== Isocitrate dehydrogenase [NADP] (icd) in Bacillus subtilis ==

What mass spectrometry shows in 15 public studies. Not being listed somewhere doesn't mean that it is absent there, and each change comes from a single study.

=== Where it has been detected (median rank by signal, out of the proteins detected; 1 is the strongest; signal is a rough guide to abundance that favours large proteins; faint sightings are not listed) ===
  spores and germinating cells | no. 8 of 1500 (1 study)
  cultured cells | no. 51 of 1600 (9 studies, middle half 28 to 72)
  spores | no. 62 of 1500 (2 studies, 60 to 63)
  pellicle biofilm | no. 84 of 2500 (1 study)

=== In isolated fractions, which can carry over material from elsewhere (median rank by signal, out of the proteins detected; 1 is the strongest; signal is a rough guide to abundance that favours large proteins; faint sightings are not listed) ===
  cultured cells, cytosol | no. 10 of 930 (2 studies, 5 to 15)
  cultured cells, soluble fraction | no. 21 of 1700 (1 study)

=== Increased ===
  Bacillus subtilis PY79 wild-type cells; 3% ethanol (60 min) vs untreated: 6.1x (n=3)
  Bacillus subtilis PY79 cells with clean deletion of rsbRA-rsbS and all other stressosome components; 3% ethanol (60 min) vs untreated, in stressosome deletion strain: 5x (n=3)
  Bacillus subtilis PY79 cells with stop codons in rsbRA and rsbS and deletion of other stressosome components; 3% ethanol (60 min) vs untreated, in rsbRA/rsbS stop-codon strain: 4.5x (n=3)
  Bacillus subtilis cultures grown in LB medium at 37 °C; 30 min at 54 °C vs before heat shock, wild type: 2.1x (n=3)
  Bacillus subtilis cultures grown in LB medium at 37 °C; 60 min at 54 °C vs before heat shock, wild type: 4.3x (n=3)
  Bacillus subtilis 168 cells grown in LB; transition phase vs late exponential phase, wild type: 2.3x (n=4)
  Bacillus subtilis 168 cells grown in LB; transition phase vs late exponential phase, ymcA deletion: 6.1x (n=4)
  Bacillus subtilis 168 cells grown in LB; transition phase vs late exponential phase, (p)ppGpp0 mutant: 2.4x (n=4)
  Bacillus subtilis 168 cells grown in LB; transition phase vs late exponential phase, (p)ppGpp0 ymcA double mutant: 2.6x (n=4)
  pellicle biofilm of Bacillus subtilis NCIB 3610; 20 h vs 8 h of biofilm growth: 2.4x (n=3)
  pellicle biofilm of Bacillus subtilis NCIB 3610; 32 h vs 8 h of biofilm growth: 2x (n=3)

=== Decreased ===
  Bacillus subtilis cultures grown in LB medium at 37 °C; ymcA deletion vs wild type, 60 min after shift to 54 °C: 3.4x (n=3)
  Bacillus subtilis 168 cells grown in LB; ymcA deletion vs wild type, late exponential phase: 4.4x (n=4)
  Bacillus subtilis 168 cells grown in LB; ymcA deletion vs (p)ppGpp0 parent, late exponential phase: 3.7x (n=4)